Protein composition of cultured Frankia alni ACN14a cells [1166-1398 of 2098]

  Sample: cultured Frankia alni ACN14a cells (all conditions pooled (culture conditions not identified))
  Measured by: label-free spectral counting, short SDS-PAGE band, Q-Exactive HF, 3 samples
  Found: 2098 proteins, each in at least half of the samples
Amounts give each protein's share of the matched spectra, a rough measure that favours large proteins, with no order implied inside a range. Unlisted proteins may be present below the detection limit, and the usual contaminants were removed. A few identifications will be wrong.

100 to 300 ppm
acd (Butyryl-CoA dehydrogenase); acsA (Acetoacetyl-CoA synthetase (Acyl-activating enzyme 1)); amiB (N-acetymuramyl-L-alanine amidase); atpB (ATP synthase subunit a); braF (Branched-chain amino acid transport protein (ABC superfamily, atp_bind)); citE (Citrate lyase beta chain (PRO-3S)-CITE (CITRASE) (CITRATASE) (CITRITASE) (CITRIDESMOLASE) (CITRASE ALDOLASE)); coaX (Type III pantothenate kinase); cobH (Precorrin-8X methylmutase (Precorrin isomerase)); cobQ (Lipid II isoglutaminyl synthase (glutamine-hydrolyzing) subunit GatD); cobU (Adenosylcobinamide kinase); cpfC (Coproporphyrin III ferrochelatase); dapE (Succinyl-diaminopimelate desuccinylase); dnaA (Chromosomal replication initiator protein DnaA); folP (Dihydropteroate synthase); FRAAL0011 (Membrane protein).
FRAAL0034 (Conserved hypothetical alanine-rich protein); FRAAL0035 (ATP-binding protein (Partial match)); FRAAL0038 (DUF8175 domain-containing protein); FRAAL0061 (Putative NAD(P)H nitroreductase); FRAAL0133 (DUF8083 domain-containing protein); FRAAL0161 (Dioxygenase); FRAAL0245 (Protein kinase domain-containing protein); FRAAL0246 (AAA+ ATPase domain-containing protein); FRAAL0261 (RAMA domain-containing protein); FRAAL0271 (UvrABC system protein A); FRAAL0327 (Amidohydrolase); FRAAL0454 (Type I-E CRISPR-associated protein Cse2/CasB); FRAAL0456 (Type I-E CRISPR-associated protein Cas5/CasD); FRAAL0500 (Integral membrane protein); FRAAL0508 (UDP-glucose 4-epimerase).
FRAAL0511 (DNA hydrolase); FRAAL0513 (NAD(+) kinase); FRAAL0558 (HhH-GPD domain-containing protein); FRAAL0636 (tRNA adenosine deaminase-associated protein); FRAAL0651 (Sensory transduction histidine kinase); FRAAL0652 (histidine kinase); FRAAL0656 (GH26 domain-containing protein); FRAAL0733 (Uncharacterized protein); FRAAL0737 (ATP-dependent DNA helicase RecQ); FRAAL0753 (non-specific serine/threonine protein kinase); FRAAL0801 (TIR domain-containing protein); FRAAL0928 (HD domain-containing protein); FRAAL0969 (Xylose isomerase-like TIM barrel domain-containing protein); FRAAL0970 (Methyltransferase type 11 domain-containing protein); FRAAL1014 (HTH cro/C1-type domain-containing protein).
FRAAL1024 (Uncharacterized protein); FRAAL1060 (FAS1-like dehydratase domain-containing protein); FRAAL1061 (MaoC-like domain-containing protein); FRAAL1127 (tRNA threonylcarbamoyladenosine biosynthesis protein TsaE); FRAAL1204 (Peptidase); FRAAL1213 (biotin--[biotin carboxyl-carrier protein] ligase); FRAAL1238 (ABC transporter ATP-binding protein (Partial match)); FRAAL1250 (Methyltransferase type 11 domain-containing protein); FRAAL1251 (Uncharacterized protein); FRAAL1276 (Negative regulator of sigma-B (Antagonist protein rsbS) (Partial match)); FRAAL1279 (histidine kinase); FRAAL1305 (Acetyltransferase); FRAAL1311 (SAF domain-containing protein); FRAAL1314 (HTH-type transcriptional regulator); FRAAL1316 (Uncharacterized protein).
FRAAL1319 (Type II/type IV pathway secretion protein); FRAAL1339 (Novel STAND NTPase 1 domain-containing protein); FRAAL1382 (Uncharacterized protein); FRAAL1399 (MutT/nudix family protein); FRAAL1428 (Phytoene synthase); FRAAL1429 (Phytoene synthase); FRAAL1434 (Phenylacetic acid degradation-related protein); FRAAL1435 (Radical SAM core domain-containing protein); FRAAL1466 (Uncharacterized protein); FRAAL1472 (Bacterioferritin); FRAAL1484 (Branched-chain amino acid ABC transporter, ATP-binding protein); FRAAL1530 (Phosphoglycerate mutase family protein); FRAAL1562 (Uncharacterized protein); FRAAL1584 (Secreted protein); FRAAL1637 (alcohol dehydrogenase).
FRAAL1687 (Uncharacterized protein); FRAAL1744 (PLD phosphodiesterase domain-containing protein); FRAAL1770 (HipA-like kinase domain-containing protein); FRAAL1793 (Uncharacterized protein); FRAAL1804 (TIGR02453 family protein); FRAAL1846 (PPM-type phosphatase domain-containing protein); FRAAL2005 (Heme chaperone HemW); FRAAL2012 (Cytidine deaminase (Cytidine aminohydrolase) (CDA)); FRAAL2068 (VOC domain-containing protein); FRAAL2087 (RNA methyltransferase); FRAAL2098 (Ribonuclease D (Partial match)); FRAAL2157 (VWFA domain-containing protein); FRAAL2202 (Pyridoxal phosphate homeostasis protein); FRAAL2243 (Hydrolase); FRAAL2273 (BFN domain-containing protein).
FRAAL2404 (Uncharacterized protein); FRAAL2447 (CHAD domain-containing protein); FRAAL2456 (Uncharacterized protein); FRAAL2466 (Short chain dehydrogenase); FRAAL2471 (Reductase); FRAAL2692 (Uncharacterized protein); FRAAL2711 (Uncharacterized protein); FRAAL2809 (Xylanase putative signal peptide); FRAAL2860 (Carboxylate--amine ligase); FRAAL2865 (PD-(D/E)XK endonuclease-like domain-containing protein); FRAAL2881 (Proteasome accessory factor C); FRAAL2885 (ATP-dependent RNA helicase); FRAAL2901 (Methyltransferase); FRAAL2983 (Methyltransferase); FRAAL3038 (Reductase flavoprotein subunit).
FRAAL3061 (Cytochrome P450); FRAAL3377 (Cytochrome P450); FRAAL3379 (ChrR-like cupin domain-containing protein); FRAAL3397 (Enoyl-CoA hydratase/isomerase); FRAAL3419 (Acyl-CoA dehydrogenase); FRAAL3430 (Flavin reductase like domain-containing protein); FRAAL3462 (GntR-family transcriptional regulator); FRAAL3467 (Leucine-binding protein domain-containing protein); FRAAL3468 (Alpha-methylacyl-CoA racemase (2-methylacyl-CoA racemase)); FRAAL3480 (Formyl-CoA transferase); FRAAL3525 (Amidohydrolase-related domain-containing protein); FRAAL3553 (Acyl-CoA synthetase, long-chain fatty acid:CoA ligase); FRAAL3563 (TetR family transcriptional regulatory protein); FRAAL3566 (TetR-family transcriptional regulator); FRAAL3575 (Uncharacterized protein).
FRAAL3694 (Methyltransferase); FRAAL3816 (VOC domain-containing protein); FRAAL3830 (Leucine-binding protein domain-containing protein); FRAAL3897 (VWFA domain-containing protein); FRAAL3911 (Nucleoside phosphorylase domain-containing protein); FRAAL3918 (Hypothetical membrane protein); FRAAL3964 (Luciferase-like domain-containing protein); FRAAL4024 (Monooxygenase with luciferase-like ATPase activity); FRAAL4033 (Zn-dependent alcohol dehydrogenase); FRAAL4043 (Dimethyladenosine transferase); FRAAL4066 (SalK); FRAAL4095 (FMN-dependent alkanal monooxygenase); FRAAL4223 (DUF402 domain-containing protein); FRAAL4289 (Acetyltransferase); FRAAL4301 (MutT-like protein).
FRAAL4380 (Oxidoreductase); FRAAL4465 (SnoaL-like domain-containing protein); FRAAL4467 (Membrane protein); FRAAL4475 (AIM24 family protein); FRAAL4482 (ATP-dependent protease HslVU (ClpYQ), peptidase subunit); FRAAL4488 (asparagine synthase (glutamine-hydrolyzing)); FRAAL4524 (RCK C-terminal domain-containing protein); FRAAL4571 (Pyridoxamine 5'-phosphate oxidase N-terminal domain-containing protein); FRAAL4615 (Thioesterase domain-containing protein); FRAAL4648 ((2,3-dihydroxybenzoyl)adenylate synthase (2, 3-dihydroxybenzoate-AMP ligase Dihydroxybenzoic acid-activating enzyme)); FRAAL4695 (Oxidoreductase, short chain dehydrogenase family); FRAAL4771 (Enoyl-CoA hydratase/isomerase family protein); FRAAL4820 (Metal-dependent amidase/aminoacylase/carboxypeptidase); FRAAL4850 (DNA-binding protein); FRAAL4884 (FMNH2-utilizing oxygenase).
FRAAL4909 (MutT/nudix family protein); FRAAL4915 (Transcriptional regulator (GntR-family)); FRAAL4936 (DUF4232 domain-containing protein); FRAAL4941 (Guanidinoacetate N-methyltransferase); FRAAL5049 (Secondary thiamine-phosphate synthase enzyme); FRAAL5058 (CoA-binding enzyme); FRAAL5085 (3'-5' exoribonuclease); FRAAL5096 (Coenzyme Q-binding protein COQ10 START domain-containing protein); FRAAL5119 (Two-component system response regulator); FRAAL5153 (NAD dependent epimerase/dehydratase family); FRAAL5155 (Peptidase E); FRAAL5190 (Tetratrico peptide repeat group 5 domain-containing protein); FRAAL5276 (Enoyl-CoA hydratase/carnitine racemase (Partial match)); FRAAL5281 (Methylitaconate delta2-delta3-isomerase); FRAAL5288 (LmbE-like protein).
FRAAL5293 (Oxidoreductase short-chain dehydrogenase/reductase); FRAAL5403 (Oxidoreductase); FRAAL5597 (Possible iron-chelator utilization protein); FRAAL5598 (O-methyltransferase); FRAAL5698 (Mannosylglycerate hydrolase MGH1-like glycoside hydrolase domain-containing protein); FRAAL5728 (Phage shock protein); FRAAL5769 (ABC-type (ATP-binding cassette-type) ATPase); FRAAL5788 (Signal peptidase I); FRAAL5807 (Metal-binding protein); FRAAL5894 (Molecular chaperone GrpE (Heat shock protein)); FRAAL5995 (DAGKc domain-containing protein); FRAAL5997 (GP-PDE domain-containing protein); FRAAL6028 (Uncharacterized protein); FRAAL6055 (Transcriptional regulator (TetR-family)); FRAAL6064 (PE-PGRS family protein PE_PGRS54).
FRAAL6068 (Chorismate mutase domain-containing protein); FRAAL6070 (Magnesium (Mg2+) transporter); FRAAL6084 (MarR-family transcriptional regulator); FRAAL6094 (Uncharacterized protein); FRAAL6099 (Cytokinin riboside 5'-monophosphate phosphoribohydrolase); FRAAL6224 (DUF4287 domain-containing protein); FRAAL6263 (Glycosyl transferase); FRAAL6293 (Uncharacterized protein); FRAAL6317 (Orc1-like AAA ATPase domain-containing protein); FRAAL6325 (Sporadically distributed protein, TIGR04141 family); FRAAL6332 (ATP-dependent helicase); FRAAL6426 (Glutamine synthetase); FRAAL6476 (Uncharacterized protein); FRAAL6499 (Beta-lactamase); FRAAL6644 (Uncharacterized protein).
FRAAL6659 (DUF3151 domain-containing protein); FRAAL6703 (DNA 3'-5' helicase); FRAAL6704 (Uncharacterized protein); FRAAL6718 (Hydrogenase); FRAAL6742 (Uncharacterized protein); FRAAL6788 (CTP synthase (glutamine hydrolyzing)); FRAAL6836 (Molybdopterin oxidoreductase); glgC (Glucose-1-phosphate adenylyltransferase); groEL3 (Chaperonin GroEL 3); gshA (Glutamate--cysteine ligase EgtA); leuD (3-isopropylmalate dehydratase small subunit); lgt (Phosphatidylglycerol--prolipoprotein diacylglyceryl transferase); metB (Cystathionine gamma-synthase, PLP-dependent); nudF (ADP-ribose pyrophosphatase); parA (Chromosome partitioning protein parA).
parB (Chromosome partitioning protein parB); pip (Proline iminopeptidase); pknA (non-specific serine/threonine protein kinase); ppiC (Peptidyl-prolyl cis-trans isomerase); prpB (Methylisocitrate lyase); pth (Peptidyl-tRNA hydrolase); pyrG (CTP synthase); rbpA (RNA polymerase-binding protein RbpA); rpmC (Large ribosomal subunit protein uL29); rpmJ (Large ribosomal subunit protein bL36); rpsR1 (Small ribosomal subunit protein bS18A); sdhB (Succinate dehydrogenase iron-sulfur subunit); sdhC (Succinate dehydrogenase cytochrome B subunit); secY (Protein translocase subunit SecY); ssuE (NADPH-dependent FMN reductase (Flavine mononucleotide reductase)).
thiD (Bifunctional: hydroxy-methylpyrimidine kinase (HMP kinase) hydroxy-phosphomethylpyrimidine kinase (HMP-P kinase)); thiG (Thiazole synthase); tsaD (tRNA N6-adenosine threonylcarbamoyltransferase); ureC (Urease subunit alpha); uspA (Universal stress protein); uvrB (UvrABC system protein B); uvrC (UvrABC system protein C); uvrD (ATP-dependent DNA helicase).